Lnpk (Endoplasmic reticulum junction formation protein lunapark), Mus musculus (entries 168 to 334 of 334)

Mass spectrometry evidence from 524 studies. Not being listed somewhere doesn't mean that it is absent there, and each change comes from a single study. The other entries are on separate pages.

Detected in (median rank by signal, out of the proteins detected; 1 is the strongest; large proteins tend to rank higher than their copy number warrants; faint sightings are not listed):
* Ba/F3 cells: #2700 of 5300 (2 studies, 2100 to 3300)
* NCU10K cells: #2200 of 3600 (1 study)
* calvarial osteoblasts: #2600 of 4800 (1 study)
* glomerulus: #2900 of 6100 (3 studies, 2100 to 4900)
* brown adipose tissue: #2800 of 5400 (4 studies, 2100 to 3600)
* CD4+ T cells: #3200 of 7100 (6 studies, 1200 to 4000)
* RAW264.7 cells: #2900 of 5700 (2 studies, 2600 to 3100)
* inhibitory forebrain neurons: #2400 of 3800 (1 study)
* B cells: #3200 of 6800 (2 studies, 2600 to 3700)
* small intestine epithelium: #2700 of 4900 (1 study)
* spleen: #3500 of 8100 (7 studies, 2300 to 3700)
* spinal cord macrophages: #3500 of 8400 (1 study)
* CLU177 cells: #2500 of 4100 (1 study)
* lymph node T cells: #3300 of 7000 (1 study)
* lung tumor: #2800 of 5000 (2 studies, 1900 to 3600)
* mIMCD-3 cells: #2800 of 5100 (2 studies)
* subcutaneous white adipose tissue: #3100 of 6100 (3 studies, 2500 to 3800)
* cardiac outflow tract: #3100 of 6200 (1 study)
* blastocyst: #2900 of 5200 (2 studies, 2000 to 3700)
* pancreatic epithelial cells: #2900 of 5400 (1 study)
* pluripotent stem cells: #3300 of 7000 (1 study)
* neural retina: #3200 of 6200 (2 studies, 2500 to 3800)
* small cell lung cancer cells: #3000 of 5700 (1 study)
* T-cell blasts: #2600 of 4100 (1 study)
* embryonic stem cells: #3100 of 5900 (14 studies, middle half 2600 to 3500)
* epididymal white adipose tissue: #3000 of 5500 (4 studies, 2100 to 3500)
* large intestine: #3400 of 7300 (1 study)
* MIN6 cells: #3000 of 5600 (2 studies, 2000 to 4100)
* intestinal organoids: #3000 of 5300 (2 studies, 2600 to 3400)
* stomach: #3600 of 7700 (3 studies, 3200 to 4500)
* astrocytes: #3400 of 6800 (2 studies, 2700 to 4100)
* anterior presomitic mesoderm: #3600 of 7500 (1 study)
* AML cells: #3100 of 5600 (1 study)
* somites: #3600 of 7500 (1 study)
* morula: #2800 of 4300 (2 studies, 2000 to 3600)
* intestine: #3800 of 7800 (2 studies, 3700 to 3800)
* primary hepatocytes: #3000 of 4900 (2 studies)
* liver: #3300 of 5900 (41 studies, middle half 2900 to 3700)
* marginal zone B cells: #3000 of 4900 (1 study)
* splenic marginal zone B cells: #3000 of 4900 (1 study)
* blood progenitor cells: #4000 of 8300 (1 study)
* cortical astrocytes: #3500 of 6500 (1 study)
* MH22a cells: #3500 of 6300 (1 study)
* posterior presomitic mesoderm: #3800 of 7400 (1 study)
* peritoneal macrophages: #3800 of 6800 (1 study)
* kidney: #3800 of 6700 (11 studies, middle half 3300 to 4600)
* CGR8 cells: #3600 of 6000 (1 study)
* preosteoclasts: #3500 of 5600 (1 study)
* kidney tubules: #3800 of 6600 (1 study)
* kidney glomerulus: #4400 of 8800 (1 study)
* spermatogonia: #4000 of 7300 (1 study)
* Hepa 1-6 cells: #4100 of 7800 (1 study)
* adipose tissue: #3800 of 6500 (1 study)
* small intestine: #3700 of 6000 (2 studies, 2900 to 4500)
* skin fibroblasts: #3500 of 5400 (1 study)
* midbrain: #3500 of 5100 (1 study)
* brain endothelial cells: #3600 of 5500 (3 studies, 2700 to 3700)
* blood myeloid cells: #3900 of 6000 (1 study)
* N9 microglia: #4200 of 6300 (1 study)
* bone marrow inflammatory monocytes: #4400 of 6700 (1 study)

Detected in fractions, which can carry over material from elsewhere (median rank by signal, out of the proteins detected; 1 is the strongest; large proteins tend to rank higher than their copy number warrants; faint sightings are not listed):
* B16-F10 cells, protein aggregates: #250 of 1400 (1 study)
* hepatic stellate cells, membranes: #610 of 3900 (1 study)
* bone marrow, membranes: #1000 of 8500 (1 study)
* mesothelial cells, membranes: #860 of 6000 (1 study)
* cerebral cortex, synaptoneurosomes: #1200 of 8600 (1 study)
* forebrain, integral membranes: #580 of 1900 (1 study)
* striatum, synaptosomes: #1200 of 7800 (1 study)
* gastrocnemius muscle, soluble fraction: #1100 of 4300 (1 study)
* brain, membranes: #1100 of 4300 (2 studies, 1000 to 1200)
* hippocampus, synaptosomes: #1300 of 5000 (3 studies, 1200 to 2000)
* brain and spinal cord, myelin: #1200 of 4400 (1 study)
* heart, membranes: #1400 of 4900 (1 study)
* cerebral cortex, synaptosomes: #1600 of 6400 (2 studies, 1100 to 2100)
* C2C12 cells, cytoplasm: #1800 of 6900 (1 study)
* gonadal white adipocytes, culture medium: #2000 of 6900 (1 study)
* brain microvessels, microvascular fragments: #2600 of 9100 (1 study)

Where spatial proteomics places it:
* endoplasmic reticulum and golgi apparatus: E14TG2a cells
* endoplasmic reticulum: cortical neurons

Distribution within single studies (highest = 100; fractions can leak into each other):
* brain 100, liver 64, kidney 42
* late 2-cell embryo 100, 4-cell embryo 93, late 1-cell embryo 84, MII oocytes 76, down to morula 46
* skeletal muscle 100, muscle-tendon junction 72, tendon 38
* brain 100, liver 49, kidney 42
* brain 100, skeletal muscle 53, lung 45, heart 31, down to kidney 18
* dorsal root ganglion 100, sciatic nerve 60, dorsal spinal cord 57, paw skin 47
* fractions of neural stem cells: whole 100, nucleus 99, cytosol 33
* fractions of 4T1 cells: 2800 g pellet 100, large extracellular vesicles 22, blebbisomes 17, small extracellular vesicles 3, down to motile vesicles 3

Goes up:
* obese vs lean mice, SEC-isolated AdEVs, in adipocyte-derived extracellular vesicles from epididymal white adipose tissue of male C57BL/6J mice, isolated by size-exclusion chromatography: 2.4-fold (n=4)
* activated vs naive, in primary B cells from mouse lymph nodes: 4-fold (n=3)
* LPS and IL-4 (24 h) vs naive, in CD19+ B cells sorted from lymph nodes of adult C57BL/6 mice: 2.1-fold (n=3)
* anti-CD40 (40 h) vs naive, in B cells purified from lymph nodes of adult C57BL/6 mice: 2.7-fold (n=3)
* anti-CD40 + IL-4 (40 h) vs naive, in B cells purified from lymph nodes of adult C57BL/6 mice: 3.6-fold (n=3)
* anti-IgM (40 h) vs naive, in B cells purified from lymph nodes of adult C57BL/6 mice: 3.5-fold (n=3)
* anti-IgM + anti-CD40 (40 h) vs naive, in B cells purified from lymph nodes of adult C57BL/6 mice: 3.7-fold (n=3); this study has 2 more such comparisons
* CD3/CD28 activation for 24 h vs non-stimulated, empty vector, in primary CD4+ T cells from mice transduced with an empty vector: 1.6-fold (n=4)
* CD3/CD28 activation for 48 h vs non-stimulated, empty vector, in primary CD4+ T cells from mice transduced with an empty vector: 1.8-fold (n=4)
* CD3/CD28 stimulation for 48 h vs not stimulated, Foxk1 knockout, in CD8+ T cells from wild-type mice: 1.7-fold (n=4)
* wild-type C. rodentium-attached cells (6 dpi) vs uninfected, in EpCAM+ colonic epithelial cells sorted from distal colon of C57BL/6 mice: 1.4-fold (n=3)
* CRM12 C. rodentium-attached cells (6 dpi) vs uninfected, in EpCAM+ colonic epithelial cells sorted from distal colon of C57BL/6 mice: 1.5-fold (n=3)
* day 4 neutrophils vs day 0 progenitors, control cells, in neutrophils differentiated from mouse Hoxb8 cells for 4 days vs mouse Hoxb8 cell-derived progenitors, before differentiation: 2.1-fold (n=3)
* wild-type Citrobacter rodentium infection vs uninfected, in intestinal epithelial cells isolated from the colon of mice: 1.4-fold (n=2)
* hepatocyte-specific Atg7 knockout vs control, in cytoplasmic fraction of livers from 3-month-old C57BL/6 mice: 2.2-fold
* 24 h 2D culture of primary hepatocytes vs whole liver, in primary hepatocytes isolated from liver of adult male C57BL/6NTac mice and 2D-cultured vs liver of adult male C57BL/6NTac mice: 1.9-fold (n=8)
* zygotene vs leptotene spermatocytes, in sorted male germ cells from mouse testis: 1.5-fold (n=3)

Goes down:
* trametinib plus nintedanib (3 days) vs untreated, in secreted proteins in concentrated culture supernatant of mouse 9091 pancreatic cancer cells: quantified only in 9091 control (n=3)
* TLR9 ligand added vs none, in Rock1 knockout B cells stimulated with anti-IgM and anti-CD40, in splenic CD23+ B cells from mice, purified and stimulated in vitro: 1.4-fold (n=4)
* day 3 vs day 0 of reprogramming, wild-type, in mouse embryonic fibroblasts and early iPSC colonies during reprogramming with Yamanaka factors: 1.8-fold (n=3)
* day 3 vs day 0 of reprogramming, CYLD-deficient, in mouse embryonic fibroblasts and early iPSC colonies during reprogramming with Yamanaka factors: 1.6-fold (n=3)
* heterozygous Chchd10 mutant knock-in vs wild type, in heart tissue of mice: 1.5-fold (n=4)
* differentiated enterocyte-like state (Wnt inhibition with IWP-2) vs crypt-like state (Wnt stimulation with CHIR99021), in mini-gut organoids grown from mouse Lgr5+ intestinal stem cells in Matrigel: 1.5-fold (n=3)
* differentiated (Wnt inhibition, IWP-2) vs crypt-like (Wnt stimulation, CHIR99021), in mini-gut organoids grown in Matrigel from mouse Lgr5+ intestinal stem cells: 1.5-fold (n=3)
* smooth muscle-specific LRP1 knockout vs wild type, in superior mesenteric artery of 14-week-old mice: quantified only in wild type (n=4)

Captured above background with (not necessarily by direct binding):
* LNPK BioID pull-down vs luciferase BioID control, in BioID streptavidin pull-downs from cultured mouse cortical neurons: 5-fold (n=3)
* GRIA2 BioID pull-down vs luciferase BioID control, in BioID streptavidin pull-downs from cultured mouse cortical neurons: 2.1-fold (n=3)
* 10 µM sterculic acid vs vehicle, no LPS, in streptavidin pull-downs of biotin-tetrazine clicked proteins from mouse DC2.4 dendritic cells: 2-fold (n=3)
* 10 µM sterculic acid vs vehicle, both after 100 ng/mL LPS for 24 h, in streptavidin pull-downs of biotin-tetrazine clicked proteins from mouse DC2.4 dendritic cells: 2.9-fold (n=3)
* Advillin-Cre TurboID vs Cre-negative control, both given biotin water, in streptavidin pull-downs from L3-L5 dorsal root ganglia of adult mice fed biotin water: 8-fold (n=8)
* AP-2α pull-down vs control IgG, in anti-AP-2α pull-downs from embryonic mouse telencephalon (cortex) lysates vs anti-IgG pull-downs from embryonic mouse telencephalon (cortex) lysates: quantified only in AP-2α pull-down (n=5)
* Advillin-Cre TurboID vs Cre-negative control, both given biotin water, in streptavidin pull-downs from plantar paw skin of adult mice fed biotin water: quantified only in TurboID peripheral terminals (n=9)
* B2 SINE 5' fragment RNA pull-down vs biotin-only pull-down, in sciatic nerve axoplasm of mice, pulled down with biotinylated RNA: 3.2-fold (n=3)
* B2 SINE 3' fragment RNA pull-down vs biotin-only pull-down, in sciatic nerve axoplasm of mice, pulled down with biotinylated RNA: 2.8-fold (n=3)
* neurofascin-155-TurboID proximity labelling vs no-TurboID control, in streptavidin pull-downs from sternocleidomastoid muscle of biotin-injected mice: quantified only in Nfasc-TurboID (n=2)

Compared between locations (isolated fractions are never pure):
* MoVes vs large EVs, in extracellular vesicles from mouse 4T1 breast cancer cells: 8.4-fold lower (n=3)
* brain capillary fraction vs whole brain lysate, in Mus musculus: 2.3-fold lower (n=4)
* isolated brain endothelial cells vs full brain tissue, in Mus musculus: 3.4-fold lower (n=4)
* dorsal spinal cord vs dorsal root ganglia, in Mus musculus: 1.7-fold lower (n=6)
* kidney vs brain, in Mus musculus: 2.4-fold lower (n=2)
* liver vs brain, in Mus musculus: 1.6-fold lower (n=2)
* liver vs brain, in Mus musculus: 2.1-fold lower (n=2)
* nucleus vs cytosol, in mouse neural stem cells: 2.5-fold higher (n=4)
* type IIx vs type I fibers, in myosin-heavy-chain-immunolabeled, laser-microdissected skeletal muscle fibers from soleus and tibialis anterior of wild-type mice: 2.7-fold lower (n=13)
* TIS vs parental cell lysate, in Mus musculus T-cell blasts: 2.8-fold higher (n=3)
* exosomes vs parental cell lysate, in Mus musculus T-cell blasts: 5.7-fold higher (n=3)
* TIS vs parental cell lysate, in Mus musculus T-cell blasts: 5.4-fold higher (n=3)
* exosomes vs parental cell lysate, in Mus musculus T-cell blasts: 3.3-fold higher (n=3)
* tendon vs central muscle, in soleus muscle of mice, dissected into parts: 2.6-fold lower (n=4)
* tendon vs muscle-tendon junction, in soleus muscle of mice, dissected into parts: 1.9-fold lower (n=4)
* thymus vs spleen, in Mus musculus: 2-fold higher (n=3)

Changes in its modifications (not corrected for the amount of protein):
* S177 phosphorylation (Q7TQ95): dexamethasone vs untreated, both unstimulated, in mouse 3T3-L1 adipocytes differentiated in culture: 3.4-fold lower (n=4)
* S177 phosphorylation (Q7TQ95): EPO vs untreated, wild-type JAK2, in mouse Ba/F3 pro-B cells expressing JAK2: 1.7-fold lower (n=4)
* S177 phosphorylation (Q7TQ95): ruxolitinib and EPO vs EPO alone, wild-type JAK2, in mouse Ba/F3 pro-B cells expressing JAK2: 1.5-fold higher (n=4)
* S194 phosphorylation (Q7TQ95): BCNU and auranofin (2 h) vs untreated, both stimulated with insulin, in 3T3-L1 adipocytes differentiated in culture from fibroblasts: 2-fold higher (n=4)
* S194 phosphorylation (Q7TQ95): insulin stimulation vs no insulin, both untreated, in 3T3-L1 adipocytes differentiated in culture from fibroblasts: quantified only in control insulin (n=4)
* S194 phosphorylation (Q7TQ95): insulin (100 nM, 10 min) vs no insulin, in control cells, in mouse 3T3-L1 adipocytes differentiated in culture: 19-fold higher (n=6)
* S194 phosphorylation (Q7TQ95): insulin (100 nM, 10 min) vs no insulin, in dexamethasone-treated cells, in mouse 3T3-L1 adipocytes differentiated in culture: quantified only in dex insulin (n=4)
* S194 phosphorylation (Q7TQ95): chronic insulin vs untreated, both insulin-stimulated, in mouse 3T3-L1 adipocytes differentiated in culture: 8.9-fold lower (n=4)
* S194 phosphorylation (Q7TQ95): TNF vs untreated, both insulin-stimulated, in mouse 3T3-L1 adipocytes differentiated in culture: 2.3-fold lower (n=4)
* S194 phosphorylation (Q7TQ95): antimycin A vs untreated, both insulin-stimulated, in mouse 3T3-L1 adipocytes differentiated in culture: 2.1-fold lower (n=4)
* S194 phosphorylation (Q7TQ95): EPO vs untreated, wild-type JAK2, in mouse Ba/F3 pro-B cells expressing JAK2: 3.2-fold higher (n=4)
* S194 phosphorylation (Q7TQ95): ruxolitinib and EPO vs EPO alone, wild-type JAK2, in mouse Ba/F3 pro-B cells expressing JAK2: quantified only in WT EPO (n=4)
* S316 phosphorylation (Q7TQ95): human ULK1 re-expression vs vector control, both starved in HBSS, in ULK1/ULK2 double knockout mouse embryonic fibroblasts: 9.4-fold higher (n=5)
* S348 phosphorylation (Q7TQ95): pilocarpine-induced status epilepticus vs mock treatment, both 4 h after, diazepam given to both, in hippocampus of adult male C57BL/6N mice: 1.3-fold higher (n=4)
* S404 phosphorylation (Q7TQ95): 32 °C vs 37 °C, both in 350 mOsm/l medium, in quiescent primary lung fibroblasts from mice, grown to confluence in culture: 1.9-fold lower (n=2)
* S411 phosphorylation (Q7TQ95): BCNU and auranofin (2 h) vs untreated, both without insulin, in 3T3-L1 adipocytes differentiated in culture from fibroblasts: 1.7-fold higher (n=4)
* S411 phosphorylation (Q7TQ95): dexamethasone vs untreated, both insulin-stimulated, in mouse 3T3-L1 adipocytes differentiated in culture: 1.9-fold higher (n=4)
* S411 phosphorylation (Q7TQ95): antimycin A vs untreated, both insulin-stimulated, in mouse 3T3-L1 adipocytes differentiated in culture: 3.8-fold higher (n=4)
* S411 phosphorylation (Q7TQ95): dexamethasone vs untreated, both unstimulated, in mouse 3T3-L1 adipocytes differentiated in culture: 1.8-fold higher (n=4)
* S411 phosphorylation (Q7TQ95): antimycin A vs untreated, both unstimulated, in mouse 3T3-L1 adipocytes differentiated in culture: 3.3-fold higher (n=4)
* S411 phosphorylation (Q7TQ95): ruxolitinib and EPO vs EPO alone, wild-type JAK2, in mouse Ba/F3 pro-B cells expressing JAK2: quantified only in WT EPO (n=4)
* S411 phosphorylation (Q7TQ95): enalapril and metoprolol vs saline, in sham-operated mice, in left ventricle tissue of adult mice: 2.4-fold lower (n=6)
* S411 phosphorylation (Q7TQ95): pilocarpine-induced status epilepticus vs mock treatment, both 4 h after, diazepam given to both, in hippocampus of adult male C57BL/6N mice: 1.4-fold lower (n=4)
* S411 phosphorylation (Q7TQ95): 32 °C vs 37 °C, both in 350 mOsm/l medium, in quiescent primary lung fibroblasts from mice, grown to confluence in culture: 1.8-fold lower (n=2)
* S411 phosphorylation (Q7TQ95): compound 258 (30 min) vs vehicle (30 min), in muscle bundles of mice: 1.6-fold higher (n=5)
* S411 phosphorylation (Q7TQ95): day 3 vs day 1 after plating, Erk1 R84S, in mouse NIH3T3 cell clones stably expressing human Erk1: 2.2-fold higher (n=3)
* S411 phosphorylation (Q7TQ95): BVD-523 vs no inhibitor, Erk1 R84S, day 3, in mouse NIH3T3 cell clones stably expressing human Erk1: 2-fold lower (n=3)
* S411 phosphorylation (Q7TQ95): Fgfr2 lacking exon 18 overexpression vs GFP, in mouse NMuMG mammary epithelial cells stably expressing the indicated construct: 1.7-fold higher (n=4)
* S418 phosphorylation (Q7TQ95): human ULK1 re-expression vs vector control, both starved in HBSS, in ULK1/ULK2 double knockout mouse embryonic fibroblasts: 3.9-fold higher (n=5)